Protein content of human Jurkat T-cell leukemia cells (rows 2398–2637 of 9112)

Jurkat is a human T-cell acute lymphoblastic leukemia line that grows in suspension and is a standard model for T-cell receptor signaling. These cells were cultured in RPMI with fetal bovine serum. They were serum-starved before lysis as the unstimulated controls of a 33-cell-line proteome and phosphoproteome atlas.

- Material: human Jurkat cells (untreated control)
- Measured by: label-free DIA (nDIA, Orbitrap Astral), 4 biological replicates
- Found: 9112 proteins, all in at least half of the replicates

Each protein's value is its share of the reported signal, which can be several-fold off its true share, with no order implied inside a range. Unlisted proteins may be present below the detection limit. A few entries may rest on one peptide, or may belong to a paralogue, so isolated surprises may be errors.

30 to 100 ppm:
ATP-binding cassette sub-family C member 3 (ABCC3); Golgi resident protein GCP60 (ACBD3); Medium-chain acyl-CoA ligase ACSF2, mitochondrial (ACSF2); Acireductone dioxygenase (ADI1); Mitochondrial inner membrane m-AAA protease component AFG3L2 (AFG3L2); Adenylate kinase isoenzyme 6 (AK6); Aflatoxin B1 aldehyde reductase member 4 (AKR7L); Delta-1-pyrroline-5-carboxylate dehydrogenase, mitochondrial (ALDH4A1); Dolichyl-phosphate beta-glucosyltransferase (ALG5); AP-1 complex subunit sigma-1A (AP1S1); AP-3 complex subunit mu-1 (AP3M1); DCC-interacting protein 13-alpha (APPL1); Rho GTPase-activating protein 17 (ARHGAP17); Activating signal cointegrator 1 complex subunit 2 (ASCC2); Plasma membrane calcium-transporting ATPase 4 (ATP2B4); ATP synthase F(1) complex subunit epsilon, mitochondrial (ATP5F1E/ATP5F1EP2).
V-type proton ATPase 16 kDa proteolipid subunit c (ATP6V0C); ATP synthase mitochondrial F1 complex assembly factor 1 (ATPAF1); Breakpoint cluster region protein (BCR); Mitochondrial chaperone BCS1 (BCS1L); Vesicle transport protein SEC20 (BNIP1); Golgi-resident adenosine 3',5'-bisphosphate 3'-phosphatase (BPNT2); Bromodomain-containing protein 4 (BRD4); 18S rRNA (guanine-N(7))-methyltransferase (BUD23); Coiled-coil domain-containing protein 134 (CCDC134); T-cell surface glycoprotein CD3 zeta chain (CD247); CDKN2A-interacting protein (CDKN2AIP); Centromere protein F (CENPF); Chromodomain-helicase-DNA-binding protein 1-like (CHD1L); Calcineurin B homologous protein 1 (CHP1); CDGSH iron-sulfur domain-containing protein 1 (CISD1); COX assembly mitochondrial protein 2 homolog (CMC2).
CCR4-NOT transcription complex subunit 10 (CNOT10); CCR4-NOT transcription complex subunit 3 (CNOT3); Bifunctional coenzyme A synthase (COASY); COP9 signalosome complex subunit 7a (COPS7A); Coronin-1B (CORO1B); Coronin-7 (CORO7); Cytochrome c oxidase subunit 6B1 (COX6B1); Crooked neck-like protein 1 (CRNKL1); Catenin alpha-1 (CTNNA1); Spliceosome-associated protein CWC15 homolog (CWC15); NADH-cytochrome b5 reductase 1 (CYB5R1); Cytoplasmic FMR1-interacting protein 1 (CYFIP1); DDB1- and CUL4-associated factor 7 (DCAF7); Probable ATP-dependent RNA helicase DDX41 (DDX41); Probable ATP-dependent RNA helicase DDX52 (DDX52); Peroxisomal 2,4-dienoyl-CoA reductase [(3E)-enoyl-CoA-producing] (DECR2).
ATP-dependent RNA helicase DHX8 (DHX8); Distal membrane-arm assembly complex protein 1 (DMAC1); DNA methyltransferase 1-associated protein 1 (DMAP1); DnaJ homolog subfamily C member 3 (DNAJC3); Dipeptidyl peptidase 9 (DPP9); Cytoplasmic dynein 1 light intermediate chain 2 (DYNC1LI2); Enhancer of mRNA-decapping protein 3 (EDC3); Elongation factor 1-alpha 2 (EEF1A2); Translation initiation factor eIF2B subunit epsilon (EIF2B5); Eukaryotic translation initiation factor 4E-binding protein 1 (EIF4EBP1); Transcription and mRNA export factor ENY2 (ENY2); Endoplasmic reticulum-Golgi intermediate compartment protein 1 (ERGIC1); ESF1 homolog (ESF1); FAS-associated factor 1 (FAF1); Oxaloacetate tautomerase FAHD2A, mitochondrial (FAHD2A); Protein FAM171A1 (FAM171A1).
F-box only protein 7 (FBXO7); FK506-binding protein 15 (FKBP15); FAD synthase (FLAD1); Gamma-aminobutyric acid receptor-associated protein-like 2 (GABARAPL2); Large ribosomal subunit protein mL64 (GADD45GIP1); Gem-associated protein 4 (GEMIN4); Growth hormone-inducible transmembrane protein (GHITM); GTPase IMAP family member 4 (GIMAP4); Golgi-associated plant pathogenesis-related protein 1 (GLIPR2); Glutaredoxin-related protein 5, mitochondrial (GLRX5); Bifunctional UDP-N-acetylglucosamine 2-epimerase/N-acetylmannosamine kinase (GNE); EKC/KEOPS complex subunit GON7 (GON7); Glutathione peroxidase 1 (GPX1); Phospholipid hydroperoxide glutathione peroxidase GPX4 (GPX4); TFIIA-alpha and beta-like factor (GTF2A1L); General transcription factor 3C polypeptide 4 (GTF3C4).
HEAT repeat-containing protein 3 (HEATR3); Probable E3 ubiquitin-protein ligase HERC4 (HERC4); High mobility group protein 20A (HMG20A); Inactive hydroxysteroid dehydrogenase-like protein 1 (HSDL1); Putative heat shock protein HSP 90-beta 4 (HSP90AB4P); Heat shock 70 kDa protein 4L (HSPA4L); Scaffold protein ILK (ILK); 2-hydroxyacyl-CoA lyase 2 (ILVBL); Integrator complex subunit 11 (INTS11); Importin-8 (IPO8); Interferon regulatory factor 2-binding protein 1 (IRF2BP1); Probable E3 ubiquitin-protein ligase IRF2BPL (IRF2BPL); Iron-sulfur cluster assembly 2 homolog, mitochondrial (ISCA2); Pre-mRNA-splicing factor ISY1 homolog (ISY1); Integrin beta-6 (ITGB6); Importin subunit alpha-5 (KPNA1).
Dolichyl-diphosphooligosaccharide--protein glycosyltransferase subunit KCP2 (KRTCAP2); L-2-hydroxyglutarate dehydrogenase, mitochondrial (L2HGDH); Laminin subunit alpha-2 (LAMA2); Leucine--tRNA ligase, mitochondrial (LARS2); Lipid droplet-associated hydrolase (LDAH); Leucyl-cystinyl aminopeptidase (LNPEP); Lipopolysaccharide-responsive and beige-like anchor protein (LRBA); Leucine-rich repeat-containing protein 20 (LRRC20); Leucine-rich repeat flightless-interacting protein 2 (LRRFIP2); Microtubule-actin cross-linking factor 1, isoforms 1/2/3/4/5 (MACF1); MAP7 domain-containing protein 1 (MAP7D1); Mitogen-activated protein kinase 10 (MAPK10); Methylcrotonoyl-CoA carboxylase beta chain, mitochondrial (MCCC2); Mini-chromosome maintenance complex-binding protein (MCMBP); Mediator of RNA polymerase II transcription subunit 22 (MED22); N(6)-adenosine-methyltransferase catalytic subunit METTL3 (METTL3).
MICOS complex subunit MIC13 (MICOS13); Multiple inositol polyphosphate phosphatase 1 (MINPP1); Alternative protein MKKS (MKKS); MMS19 nucleotide excision repair protein homolog (MMS19); Multiple myeloma tumor-associated protein 2 (MMTAG2); Large ribosomal subunit protein bL20m (MRPL20); Large ribosomal subunit protein mL44 (MRPL44); Large ribosomal subunit protein uL29m (MRPL47); 5-formyltetrahydrofolate cyclo-ligase (MTHFS); Myosin light chain 3 (MYL3); Unconventional myosin-XVIIIa (MYO18A); Unconventional myosin-Ib (MYO1B); Neurochondrin (NCDN); Nuclear receptor coactivator 5 (NCOA5); NADH dehydrogenase [ubiquinone] 1 alpha subcomplex assembly factor 4 (NDUFAF4); NADH dehydrogenase [ubiquinone] 1 beta subcomplex subunit 2, mitochondrial (NDUFB2).
NADH dehydrogenase [ubiquinone] 1 beta subcomplex subunit 5, mitochondrial (NDUFB5); Ribosome quality control complex subunit NEMF (NEMF); Notchless protein homolog 1 (NLE1); Nucleolar protein 14 (NOP14); Nucleolar protein 9 (NOP9); Nurim (NRM); 5'-nucleotidase domain-containing protein 2 (NT5DC2); U8 snoRNA-decapping enzyme (NUDT16); Diphosphoinositol polyphosphate phosphohydrolase 2 (NUDT4); Nucleoporin NUP188 (NUP188); UDP-N-acetylglucosamine--peptide N-acetylglucosaminyltransferase 110 kDa subunit (OGT); Dynamin-like GTPase OPA1, mitochondrial (OPA1); Oxysterol-binding protein 2 (OSBP2); Oxysterol-binding protein-related protein 11 (OSBPL11); Oxysterol-binding protein-related protein 8 (OSBPL8); Prolyl 3-hydroxylase 1 (P3H1).
Protein PALS2 (PALS2); Pterin-4-alpha-carbinolamine dehydratase (PCBD1); Phosphoenolpyruvate carboxykinase [GTP], mitochondrial (PCK2); Prenylcysteine oxidase 1 (PCYOX1); Programmed cell death protein 2-like (PDCD2L); PDZ and LIM domain protein 2 (PDLIM2); Peroxisomal membrane protein PEX14 (PEX14); Geranylgeranyl transferase type-1 subunit beta (PGGT1B); Phosphoinositide 3-kinase regulatory subunit 4 (PIK3R4); Xaa-Arg dipeptidase (PM20D2); Pyridoxine-5'-phosphate oxidase (PNPO); Protein O-glucosyltransferase 1 (POGLUT1); DNA-directed RNA polymerase II subunit RPB11-b1 (POLR2J2); DNA-directed RNA polymerases I, II, and III subunit RPABC5 (POLR2L); DNA-directed RNA polymerase, mitochondrial (POLRMT); Suppressor of SWI4 1 homolog (PPAN).
Nuclear inhibitor of protein phosphatase 1 (PPP1R8); Serine/threonine-protein phosphatase 2A regulatory subunit B'' subunit alpha (PPP2R3A); Serine/threonine-protein phosphatase 4 regulatory subunit 1 (PPP4R1); Tyrosine-protein phosphatase non-receptor type 2 (PTPN2); Tyrosine-protein phosphatase non-receptor type 7 (PTPN7); Pyrroline-5-carboxylate reductase 3 (PYCR3); Partner of Y14 and mago (PYM1); Queuine tRNA-ribosyltransferase accessory subunit 2 (QTRT2); Ras-related protein Rab-43 (RAB43); Ras-related protein Rab-5B (RAB5B); Double-strand-break repair protein rad21 homolog (RAD21); DNA repair protein RAD50 (RAD50); RNA-binding protein 34 (RBM34); REST corepressor 1 (RCOR1); RNA exonuclease 4 (REXO4); Regulator of G-protein signaling 10 (RGS10).
Serine/threonine-protein kinase RIO1 (RIOK1); Ribosomal oxygenase 1 (RIOX1); Ribonuclease H2 subunit C (RNASEH2C); E3 ubiquitin-protein ligase RNF114 (RNF114); E3 ubiquitin-protein ligase BRE1A (RNF20); mRNA cap guanine-N(7) methyltransferase (RNMT); Ribosomal protein S6 kinase alpha-2 (RPS6KA2); Protein S100-A11 (S100A11); SAP30-binding protein (SAP30BP); Protein strawberry notch homolog 1 (SBNO1); Retinoid-inducible serine carboxypeptidase (SCPEP1); SCY1-like protein 2 (SCYL2); Protein transport protein Sec23B (SEC23B); Nucleoporin SEH1 (SEH1L); Selenoprotein H (SELENOH); Actin-histidine N-methyltransferase (SETD3).
Sideroflexin-3 (SFXN3); Endophilin-B2 (SH3GLB2); Long-chain fatty acid transport protein 4 (SLC27A4); STE20-like serine/threonine-protein kinase (SLK); Vacuolar-sorting protein SNF8 (SNF8); Sorting nexin-17 (SNX17); Vinexin (SORBS3); Sperm-associated antigen 7 (SPAG7); Leukosialin (SPN); 28S rRNA (uridine-N(3))-methyltransferase (SPOUT1); Cohesin subunit SA-2 (STAG2); Stomatin-like protein 3 (STOML3); Spermatid perinuclear RNA-binding protein (STRBP); Transcription elongation factor SPT6 (SUPT6H); ATP-dependent RNA helicase SUPV3L1, mitochondrial (SUPV3L1); Surfeit locus protein 2 (SURF2).
Transforming acidic coiled-coil-containing protein 1 (TACC1); Antigen peptide transporter 2 (TAP2); F-box-like/WD repeat-containing protein TBL1X (TBL1X); Transducin beta-like protein 2 (TBL2); Telomeric repeat-binding factor 2-interacting protein 1 (TERF2IP); Dimethyladenosine transferase 1, mitochondrial (TFB1M); Dimethyladenosine transferase 2, mitochondrial (TFB2M); Trimethylguanosine synthase (TGS1); Thimet oligopeptidase (THOP1); Transmembrane protein 184C (TMEM184C); Transmembrane protein 214 (TMEM214); Thioredoxin-related transmembrane protein 4 (TMX4); E3 ubiquitin-protein ligase TRIP12 (TRIP12); Pseudouridylate synthase TRUB1 (TRUB1); TELO2-interacting protein 2 (TTI2); Gamma-tubulin complex component 2 (TUBGCP2).
UDP-N-acetylhexosamine pyrophosphorylase-like protein 1 (UAP1L1); Ubiquitin-protein ligase E3A (UBE3A); E3 ubiquitin-protein ligase UHRF1 (UHRF1); Protein unc-119 homolog B (UNC119B); Regulator of nonsense transcripts 2 (UPF2); Ubiquitin carboxyl-terminal hydrolase 24 (USP24); Vacuolar protein sorting-associated protein 4A (VPS4A); von Willebrand factor A domain-containing protein 8 (VWA8); Actin nucleation-promoting factor WAS (WAS); WW domain-binding protein 2 (WBP2); WD repeat and HMG-box DNA-binding protein 1 (WDHD1); pre-mRNA 3' end processing protein WDR33 (WDR33); WD repeat-containing protein 46 (WDR46); YLP motif-containing protein 1 (YLPM1); Zinc finger CCCH-type antiviral protein 1-like (ZC3HAV1L); Zinc finger RNA-binding protein (ZFR).